## UBP3 (Ubiquitin carboxyl-terminal hydrolase 3) in Arabidopsis thaliana

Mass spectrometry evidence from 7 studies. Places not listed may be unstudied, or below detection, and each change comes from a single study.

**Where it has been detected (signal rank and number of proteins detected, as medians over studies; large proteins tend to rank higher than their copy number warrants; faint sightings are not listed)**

- mature pollen	no. 2400 of 3700 (1 study)
- seedling	no. 4000 of 6800 (1 study)
- seed	no. 4500 of 7800 (1 study)
- whole plant	no. 7100 of 10000 (1 study)

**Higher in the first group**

- pNHP1 line vs wild type — leaves of 28-day-old Arabidopsis thaliana plants — 1.7-fold (n=3)
- pNHP2 line vs wild type — leaves of 28-day-old Arabidopsis thaliana plants — 1.6-fold (n=3)
- imbibed (48 h) vs freshly harvested seeds, polysomal fraction — seeds of Arabidopsis thaliana accession Col-0 — 4.1-fold (n=3)

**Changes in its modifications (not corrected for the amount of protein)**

- S144 phosphorylation (O24454): phosphite vs phosphate-starved — Arabidopsis thaliana suspension cell cultures — 3.3-fold lower (n=3)
- S145 phosphorylation (O24454): phosphite vs phosphate-starved — Arabidopsis thaliana suspension cell cultures — 3.4-fold lower (n=3)